Title: N-acetyltransferase family 8 member 3 (Nat8f3) in Mus musculus

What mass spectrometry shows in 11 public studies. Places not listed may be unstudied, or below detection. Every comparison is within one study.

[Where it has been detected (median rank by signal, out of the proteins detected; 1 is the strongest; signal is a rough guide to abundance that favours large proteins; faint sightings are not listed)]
* kidney cortex: rank 960 of 1700 (1 study)
* kidney glomerulus: rank 3900 of 8800 (1 study)
* astrocytes: rank 3700 of 6100 (1 study)
* glomeruli: rank 5100 of 9700 (1 study)

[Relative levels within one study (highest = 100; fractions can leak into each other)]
* kidney 100, brain 17, liver 17
* kidney 100

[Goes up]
* 4 weeks vs 1 week of age — kidney of C57BL/6J mice — 3.2x (n=10)
* NPLC0393 vs no NPLC0393, both with CCl4 — liver of male C57BL/6 mice — 2.6x (n=3)

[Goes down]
* sepsis-associated acute kidney injury vs sepsis without kidney injury, both 24 h after LPS — kidney of adult male C57BL/6 mice — 1.7x (n=6)
* CCl4 vs olive oil control — liver of male C57BL/6 mice — 2.4x (n=3)
* advanced NASH (fibrotic) vs normal — liver of mice — 1.9x (n=8)

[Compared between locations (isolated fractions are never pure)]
* kidney vs brain — Mus musculus — 5.8x higher (n=2)
* kidney vs liver, ZT4 — Mus musculus nuclear extract — 11x higher (n=3)
* kidney vs liver, ZT7 — Mus musculus nuclear extract — 11x higher (n=3)
* kidney vs liver, ZT10 — Mus musculus nuclear extract — 17x higher (n=3)
* lung vs kidney — Mus musculus — quantified only in kidney (n=3)